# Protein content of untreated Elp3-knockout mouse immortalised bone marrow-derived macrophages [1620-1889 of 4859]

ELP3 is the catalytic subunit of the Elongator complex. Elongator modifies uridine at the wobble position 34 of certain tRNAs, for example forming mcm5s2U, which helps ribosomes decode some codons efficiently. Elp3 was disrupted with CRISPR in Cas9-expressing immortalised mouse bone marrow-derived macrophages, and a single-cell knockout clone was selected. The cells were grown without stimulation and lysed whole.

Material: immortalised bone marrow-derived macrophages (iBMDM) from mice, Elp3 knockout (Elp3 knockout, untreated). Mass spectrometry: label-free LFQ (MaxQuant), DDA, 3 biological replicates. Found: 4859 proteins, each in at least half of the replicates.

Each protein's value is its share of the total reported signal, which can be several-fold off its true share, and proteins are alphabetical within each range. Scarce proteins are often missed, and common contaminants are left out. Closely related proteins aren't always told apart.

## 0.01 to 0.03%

| Gene | Protein id | Name |
| --- | --- | --- |
| Aatf | Q9JKX4 | Protein AATF |
| Abcb1b/Abcb1a | P06795 | ATP-dependent translocase ABCB1 |
| Abcb7 | Q61102 | Iron-sulfur clusters transporter ABCB7, mitochondrial |
| Acot8 | P58137 | Acyl-coenzyme A thioesterase 8 |
| Actl6a | Q9Z2N8 | Actin-like protein 6A |
| Anxa7 | Q07076 | Annexin A7 |
| Ap3b1 | Q9Z1T1 | AP-3 complex subunit beta-1 |
| Arfip1 | G5E8V9 | Arfaptin-1 |
| Asrgl1 | Q8C0M9 | Isoaspartyl peptidase/L-asparaginase |
| Atp13a1 | Q9EPE9 | Endoplasmic reticulum transmembrane helix translocase |
| Atp5pf | P97450 | ATP synthase peripheral stalk subunit F6, mitochondrial |
| Atp6v0c | P63082 | V-type proton ATPase 16 kDa proteolipid subunit c |
| Atp6v1d | P57746 | V-type proton ATPase subunit D |
| B2m | P01887 | Beta-2-microglobulin |
| B4galnt1 | Q09200 | Beta-1,4 N-acetylgalactosaminyltransferase 1 |
| Bri3bp | Q8BXV2 | BRI3-binding protein |
| Bub1b | Q9Z1S0 | Mitotic checkpoint serine/threonine-protein kinase BUB1 beta |
| Bysl | O54825 | Bystin |
| Cab39 | Q06138 | Calcium-binding protein 39 |
| Calcoco1 | Q8CGU1 | Calcium-binding and coiled-coil domain-containing protein 1 |
| Camk2d | Q6PHZ2 | Calcium/calmodulin-dependent protein kinase type II subunit delta |
| Cars1 | Q9ER72 | Cysteine--tRNA ligase, cytoplasmic |
| Cdkn1a | P39689 | Cyclin-dependent kinase inhibitor 1 |
| Chp1 | P61022 | Calcineurin B homologous protein 1 |
| Clcc1 | Q99LI2 | Chloride channel CLIC-like protein 1 |
| Clns1a | Q61189 | Methylosome subunit pICln |
| Clpp | O88696 | ATP-dependent Clp protease proteolytic subunit, mitochondrial |
| Cops2 | P61202 | COP9 signalosome complex subunit 2 |
| Cpt2 | P52825 | Carnitine O-palmitoyltransferase 2, mitochondrial |
| Cr1l | Q64735 | Complement component receptor 1-like protein |
| Creld2 | Q9CYA0 | Protein disulfide isomerase Creld2 |
| Csf1r | P09581 | Macrophage colony-stimulating factor 1 receptor |
| Ctdspl2 | Q8BG15 | CTD small phosphatase-like protein 2 |
| Custos | Q3UY34 | Protein CUSTOS |
| Dcaf7 | P61963 | DDB1- and CUL4-associated factor 7 |
| Dcaf8 | Q8N7N5 | DDB1- and CUL4-associated factor 8 |
| Dck | P43346 | Deoxycytidine kinase |
| Dhps | Q3TXU5 | Deoxyhypusine synthase |
| Dhrs1 | Q99L04 | Dehydrogenase/reductase SDR family member 1 |
| Dnajc9 | Q91WN1 | DnaJ homolog subfamily C member 9 |
| Edc4 | Q3UJB9 | Enhancer of mRNA-decapping protein 4 |
| Fam114a2 | Q8VE88 | Protein FAM114A2 |
| Fam98a | Q3TJZ6 | Protein FAM98A |
| Fnbp1 | Q80TY0 | Formin-binding protein 1 |
| Gadd45gip1 | Q9CR59 | Large ribosomal subunit protein mL64 |
| Galk2 | Q68FH4 | N-acetylgalactosamine kinase |
| Galnt7 | Q80VA0 | N-acetylgalactosaminyltransferase 7 |
| Gatm | Q9D964 | Glycine amidinotransferase, mitochondrial |
| Gcn1 | E9PVA8 | Stalled ribosome sensor GCN1 |
| Gfus | P23591 | GDP-L-fucose synthase |
| Gga1 | Q8R0H9 | ADP-ribosylation factor-binding protein GGA1 |
| Gltp | Q9JL62 | Glycolipid transfer protein |
| Gmip | Q6PGG2 | GEM-interacting protein |
| Gmppb | Q8BTZ7 | Mannose-1-phosphate guanylyltransferase catalytic subunit beta |
| Gnas | P63094 | Guanine nucleotide-binding protein G(s) subunit alpha isoforms short |
| Gosr1 | O88630 | Golgi SNAP receptor complex member 1 |
| Got1 | P05201 | Aspartate aminotransferase, cytoplasmic |
| Gstp1/Gstp2 | P19157 | Glutathione S-transferase P 1 |
| Gtf2e1 | Q9D0D5 | General transcription factor IIE subunit 1 |
| Guk1 | Q64520 | Guanylate kinase |
| Hells | Q60848 | Lymphocyte-specific helicase |
| Hpgd | Q8VCC1 | 15-hydroxyprostaglandin dehydrogenase [NAD(+)] |
| Hs2st1 | Q8R3H7 | Heparan sulfate 2-O-sulfotransferase 1 |
| Hsd17b4 | P51660 | Peroxisomal multifunctional enzyme type 2 |
| Igf2bp3 | Q9CPN8 | Insulin-like growth factor 2 mRNA-binding protein 3 |
| Igsf8 | Q8R366 | Immunoglobulin superfamily member 8 |
| Impdh1 | P50096 | Inosine-5'-monophosphate dehydrogenase 1 |
| Ints4 | Q8CIM8 | Integrator complex subunit 4 |
| Jpt2 | Q6PGH2 | Jupiter microtubule associated homolog 2 |
| Kcmf1 | Q80UY2 | E3 ubiquitin-protein ligase KCMF1 |
| Larp7 | Q05CL8 | La-related protein 7 |
| Lmnb2 | P21619 | Lamin-B2 |
| Lyn | P25911 | Tyrosine-protein kinase Lyn |
| Mapk3 | Q63844 | Mitogen-activated protein kinase 3 |
| Micos10 | Q7TNS2 | MICOS complex subunit Mic10 |
| Mndal | D0QMC3 | Myeloid cell nuclear differentiation antigen-like protein |
| Mrpl43 | Q99N89 | Large ribosomal subunit protein mL43 |
| Naf1 | Q3UMQ8 | H/ACA ribonucleoprotein complex non-core subunit NAF1 |
| Ndufs5 | Q99LY9 | NADH dehydrogenase [ubiquinone] iron-sulfur protein 5 |
| Nfkb1 | P25799 | Nuclear factor NF-kappa-B p105 subunit |
| Nkrf | Q8BY02 | NF-kappa-B-repressing factor |
| Nmt1 | O70310 | Glycylpeptide N-tetradecanoyltransferase 1 |
| Nubp2 | Q9R061 | Cytosolic Fe-S cluster assembly factor NUBP2 |
| Nup107 | Q8BH74 | Nuclear pore complex protein Nup107 |
| Nup160 | Q9Z0W3 | Nuclear pore complex protein Nup160 |
| Os9 | Q8K2C7 | Protein OS-9 |
| Pam16 | Q9CQV1 | Mitochondrial import inner membrane translocase subunit TIM16 |
| Pdlim5 | Q8CI51 | PDZ and LIM domain protein 5 |
| Pdxk | Q8K183 | Pyridoxal kinase |
| Pgm1 | Q9D0F9 | Phosphoglucomutase-1 |
| Plod1 | Q9R0E2 | Procollagen-lysine,2-oxoglutarate 5-dioxygenase 1 |
| Polr1a | O35134 | DNA-directed RNA polymerase I subunit RPA1 |
| Ppil3 | Q9D6L8 | Peptidyl-prolyl cis-trans isomerase-like 3 |
| Prim1 | P20664 | DNA primase small subunit |
| Prkaa1 | Q5EG47 | 5'-AMP-activated protein kinase catalytic subunit alpha-1 |
| Prkcd | P28867 | Protein kinase C delta type |
| Prpf31 | Q8CCF0 | U4/U6 small nuclear ribonucleoprotein Prp31 |
| Prrc2a | Q7TSC1 | Protein PRRC2A |
| Psmd12 | Q9D8W5 | 26S proteasome non-ATPase regulatory subunit 12 |
| Psme3ip1 | Q91WE2 | PSME3-interacting protein |
| Rab5c | P35278 | Ras-related protein Rab-5C |
| Rab6a/Rab6b | P35279 | Ras-related protein Rab-6A |
| Rad50 | P70388 | DNA repair protein RAD50 |
| Rap1b | Q99JI6 | Ras-related protein Rap-1b |
| Riox2 | Q8CD15 | Ribosomal oxygenase 2 |
| Ripk1 | Q60855 | Receptor-interacting serine/threonine-protein kinase 1 |
| Rnaseh2a | Q9CWY8 | Ribonuclease H2 subunit A |
| Rpf2 | Q9JJ80 | Ribosome production factor 2 homolog |
| Rpl18 | P35980 | Large ribosomal subunit protein eL18 |
| Rps19bp1 | Q8C6B9 | Active regulator of SIRT1 |
| Rps24 | P62849 | Small ribosomal subunit protein eS24 |
| Sacm1l | Q9EP69 | Phosphatidylinositol-3-phosphatase SAC1 |
| Sar1b | Q9CQC9 | Small COPII coat GTPase SAR1B |
| Scamp3 | O35609 | Secretory carrier-associated membrane protein 3 |
| Scfd1 | Q8BRF7 | Sec1 family domain-containing protein 1 |
| Scrib | Q80U72 | Protein scribble homolog |
| Selenon | D3Z2R5 | Selenoprotein N |
| Septin11 | Q8C1B7 | Septin-11 |
| Septin9 | Q80UG5 | Septin-9 |
| Sh3gl1/Sh3gl2 | Q62419 | Endophilin-A2 |
| Sh3glb2 | Q8R3V5 | Endophilin-B2 |
| Sh3kbp1 | Q8R550 | SH3 domain-containing kinase-binding protein 1 |
| Slc25a1 | Q8JZU2 | Tricarboxylate transport protein, mitochondrial |
| Slc39a6 | Q8C145 | Zinc transporter ZIP6 |
| Smarcd1 | Q61466 | SWI/SNF-related matrix-associated actin-dependent regulator of chromatin subfamily D member 1 |
| Sp1 | O89090 | Transcription factor Sp1 |
| Stom | P54116 | Stomatin |
| Stub1 | Q9WUD1 | E3 ubiquitin-protein ligase CHIP |
| Tapbp | Q9R233 | Tapasin |
| Thoc2 | B1AZI6 | THO complex subunit 2 |
| Thoc5 | Q8BKT7 | THO complex subunit 5 homolog |
| Tial1 | P70318 | Nucleolysin TIAR |
| Tmed9 | Q99KF1 | Transmembrane emp24 domain-containing protein 9 |
| Tomm6 | Q9CQN3 | Mitochondrial import receptor subunit TOM6 homolog |
| Tor1b | Q9ER41 | Torsin-1B |
| Txn2 | P97493 | Thioredoxin, mitochondrial |
| Uba6 | Q8C7R4 | Ubiquitin-like modifier-activating enzyme 6 |
| Ubr5 | Q80TP3 | E3 ubiquitin-protein ligase UBR5 |
| Uchl3 | Q9JKB1 | Ubiquitin carboxyl-terminal hydrolase isozyme L3 |
| Usp19 | Q3UJD6 | Ubiquitin carboxyl-terminal hydrolase 19 |
| Vac14 | Q80WQ2 | Protein VAC14 homolog |
| Vma22 | Q8VE99 | Vacuolar ATPase assembly protein VMA22 |
| Wapl | Q65Z40 | Wings apart-like protein homolog |
| Was | P70315 | Actin nucleation-promoting factor WAS |
| Washc4 | Q3UMB9 | WASH complex subunit 4 |
| Wbp11 | Q923D5 | WW domain-binding protein 11 |
| Wdr12 | Q9JJA4 | Ribosome biogenesis protein WDR12 |
| Wdr46 | Q9Z0H1 | WD repeat-containing protein 46 |
| Zc3h14 | Q8BJ05 | Zinc finger CCCH domain-containing protein 14 |
| Zfx | P17012 | Zinc finger X-chromosomal protein |
| Znf148 | Q61624 | Zinc finger protein 148 |
| Znf280c | Q6P3Y5 | Zinc finger protein 280C |
| Znf330 | Q922H9 | Zinc finger protein 330 |

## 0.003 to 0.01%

| Symbol | Accession | Description |
| --- | --- | --- |
| Aars1 | Q8BGQ7 | Alanine--tRNA ligase, cytoplasmic |
| Acadvl | P50544 | Very long-chain specific acyl-CoA dehydrogenase, mitochondrial |
| Amdhd2 | Q8JZV7 | N-acetylglucosamine-6-phosphate deacetylase |
| Ano6 | Q6P9J9 | Anoctamin-6 |
| Anxa6 | P14824 | Annexin A6 |
| Ap2a1 | P17426 | AP-2 complex subunit alpha-1 |
| Aqr | Q8CFQ3 | RNA helicase aquarius |
| Arhgap17 | Q3UIA2 | Rho GTPase-activating protein 17 |
| Arsa | P50428 | Arylsulfatase A |
| Atp2b1 | G5E829 | Plasma membrane calcium-transporting ATPase 1 |
| Atp5me | Q06185 | ATP synthase F(0) complex subunit e, mitochondrial |
| Bcas2 | Q9D287 | Pre-mRNA-splicing factor SPF27 |
| Bphl | Q8R164 | Serine hydrolase BPHL |
| Btk | P35991 | Tyrosine-protein kinase BTK |
| Bud31 | Q6PGH1 | Protein BUD31 homolog |
| Cbx3 | P23198 | Chromobox protein homolog 3 |
| Ccdc51 | Q3URS9 | Mitochondrial potassium channel |
| Ccdc88b | Q4QRL3 | Coiled-coil domain-containing protein 88B |
| Ccdc90b | Q8C3X2 | Coiled-coil domain-containing protein 90B, mitochondrial |
| Ccnt1 | Q9QWV9 | Cyclin-T1 |
| Cd9 | P40240 | CD9 antigen |
| Celf2 | Q9Z0H4 | CUGBP Elav-like family member 2 |
| Cenpv | Q9CXS4 | Centromere protein V |
| Cers5 | Q9D6K9 | Ceramide synthase 5 |
| Chmp4b | Q9D8B3 | Charged multivesicular body protein 4b |
| Ciao2b | Q9D187 | Cytosolic iron-sulfur assembly component 2B |
| Cltb | Q6IRU5 | Clathrin light chain B |
| Cmc2 | Q8K199 | COX assembly mitochondrial protein 2 homolog |
| Cnih4 | Q9CX13 | Protein cornichon homolog 4 |
| Copg1 | Q9QZE5 | Coatomer subunit gamma-1 |
| Coq7 | P97478 | NADPH-dependent 3-demethoxyubiquinone 3-hydroxylase, mitochondrial |
| Cox7a2 | P48771 | Cytochrome c oxidase subunit 7A2, mitochondrial |
| Cox7c | P17665 | Cytochrome c oxidase subunit 7C, mitochondrial |
| Cpped1 | Q8BFS6 | Serine/threonine-protein phosphatase CPPED1 |
| Crkl | P47941 | Crk-like protein |
| Cybc1 | Q3TYS2 | Cytochrome b-245 chaperone 1 |
| Dcps | Q9DAR7 | m7GpppX diphosphatase |
| Ddx19a | Q61655 | ATP-dependent RNA helicase DDX19A |
| Derl1 | Q99J56 | Derlin-1 |
| Eci1 | P42125 | Enoyl-CoA delta isomerase 1, mitochondrial |
| Eepd1 | Q3TGW2 | Endonuclease/exonuclease/phosphatase family domain-containing protein 1 |
| Eif2b4 | Q61749 | Translation initiation factor eIF2B subunit delta |
| Eif3j1/Eif3j2 | Q3UGC7 | Eukaryotic translation initiation factor 3 subunit J-A |
| Emc8 | O70378 | ER membrane protein complex subunit 8 |
| Exosc5 | Q9CRA8 | Exosome complex component RRP46 |
| Fam111a | Q9D2L9 | Serine protease FAM111A |
| Frg1 | P97376 | Protein FRG1 |
| Gnl2 | Q99LH1 | Nucleolar GTP-binding protein 2 |
| Golim4 | Q8BXA1 | Golgi integral membrane protein 4 |
| H1-4 | P43274 | Histone H1.4 |
| H2-D1/H2-L | P01899 | H-2 class I histocompatibility antigen, D-B alpha chain |
| Hdgfl2 | Q3UMU9 | Hepatoma-derived growth factor-related protein 2 |
| Imp3 | Q921Y2 | U3 small nucleolar ribonucleoprotein protein IMP3 |
| Kctd12 | Q6WVG3 | BTB/POZ domain-containing protein KCTD12 |
| Ktn1 | Q61595 | Kinectin |
| Lcp2 | Q60787 | Lymphocyte cytosolic protein 2 |
| Letm1 | Q9Z2I0 | Mitochondrial proton/calcium exchanger protein |
| Lrrc47 | Q505F5 | Leucine-rich repeat-containing protein 47 |
| Mccc1 | Q99MR8 | Methylcrotonoyl-CoA carboxylase subunit alpha, mitochondrial |
| Mccc2 | Q3ULD5 | Methylcrotonoyl-CoA carboxylase beta chain, mitochondrial |
| Mcmbp | Q8R3C0 | Mini-chromosome maintenance complex-binding protein |
| Mia3 | Q8BI84 | Transport and Golgi organization protein 1 homolog |
| Mrpl49 | Q9CQ40 | Large ribosomal subunit protein mL49 |
| Mrps31 | Q61733 | Small ribosomal subunit protein mS31 |
| Msra | Q9D6Y7 | Mitochondrial peptide methionine sulfoxide reductase |
| Ncaph | Q8C156 | Condensin complex subunit 2 |
| Ndufaf1 | Q9CWX2 | Complex I intermediate-associated protein 30, mitochondrial |
| Nfatc2 | Q60591 | Nuclear factor of activated T-cells, cytoplasmic 2 |
| Nol12 | Q8BG17 | Nucleolar protein 12 |
| Pafah1b2 | Q61206 | Platelet-activating factor acetylhydrolase IB subunit alpha2 |
| Pak1ip1 | Q9DCE5 | p21-activated protein kinase-interacting protein 1 |
| Pcf11 | G3X9Z4 | Pre-mRNA cleavage complex 2 protein Pcf11 |
| Pcm1 | Q9R0L6 | Pericentriolar material 1 protein |
| Pds5b | Q4VA53 | Sister chromatid cohesion protein PDS5 homolog B |
| Pepd | Q11136 | Xaa-Pro dipeptidase |
| Pgrmc2 | Q80UU9 | Membrane-associated progesterone receptor component 2 |
| Pik3r4 | Q8VD65 | Phosphoinositide 3-kinase regulatory subunit 4 |
| Pno1 | Q9CPS7 | RNA-binding protein PNO1 |
| Polr1c | P52432 | DNA-directed RNA polymerases I and III subunit RPAC1 |
| Polr2a | P08775 | DNA-directed RNA polymerase II subunit RPB1 |
| Ppp4r2 | Q0VGB7 | Serine/threonine-protein phosphatase 4 regulatory subunit 2 |
| Ppp4r3a | Q6P2K6 | Serine/threonine-protein phosphatase 4 regulatory subunit 3A |
| Ppt1 | O88531 | Palmitoyl-protein thioesterase 1 |
| Psmd10 | Q9Z2X2 | 26S proteasome non-ATPase regulatory subunit 10 |
| Ptrh2 | Q8R2Y8 | Peptidyl-tRNA hydrolase 2, mitochondrial |
| Pum1 | Q80U78 | Pumilio homolog 1 |
| Rbm33 | Q9CXK9 | RNA-binding protein 33 |
| Rraga/Rragb | Q80X95 | Ras-related GTP-binding protein A |
| Scarb2 | O35114 | Lysosome membrane protein 2 |
| Scly | Q9JLI6 | Selenocysteine lyase |
| Sec11a | Q9R0P6 | Signal peptidase complex catalytic subunit SEC11A |
| Sec13 | Q9D1M0 | Protein SEC13 homolog |
| Sel1l | Q9Z2G6 | Protein sel-1 homolog 1 |
| Slc25a24 | Q8BMD8 | Mitochondrial adenyl nucleotide antiporter SLC25A24 |
| Slc2a1 | P17809 | Solute carrier family 2, facilitated glucose transporter member 1 |
| Slc7a5 | Q9Z127 | Large neutral amino acids transporter small subunit 1 |
| Snx18 | Q91ZR2 | Sorting nexin-18 |
| Sppl2a | Q9JJF9 | Signal peptide peptidase-like 2A |
| Sri | Q6P069 | Sorcin |
| Sumo1 | P63166 | Small ubiquitin-related modifier 1 |
| Tbrg4 | Q91YM4 | FAST kinase domain-containing protein 4 |
| Timm9 | Q9WV98 | Mitochondrial import inner membrane translocase subunit Tim9 |
| Tlr7 | P58681 | Toll-like receptor 7 |
| Tor3a | Q9ER38 | Torsin-3A |
| Tp53bp1 | P70399 | TP53-binding protein 1 |
| Tram1 | Q91V04 | Translocating chain-associated membrane protein 1 |
| Tsfm | Q9CZR8 | Elongation factor Ts, mitochondrial |
| Tsr1 | Q5SWD9 | Pre-rRNA-processing protein TSR1 homolog |
| Ttc1 | Q91Z38 | Tetratricopeptide repeat protein 1 |
| Uba5 | Q8VE47 | Ubiquitin-like modifier-activating enzyme 5 |
| Ube2j1 | Q9JJZ4 | Ubiquitin-conjugating enzyme E2 J1 |
| Ubl7 | Q91W67 | Ubiquitin-like protein 7 |
| Utp18 | Q5SSI6 | U3 small nucleolar RNA-associated protein 18 homolog |
| Wdhd1 | P59328 | WD repeat and HMG-box DNA-binding protein 1 |
| Zc3hav1 | Q3UPF5 | Zinc finger CCCH-type antiviral protein 1 |
| Zfp91 | Q62511 | E3 ubiquitin-protein ligase ZFP91 |
| Znf281 | Q99LI5 | Zinc finger protein 281 |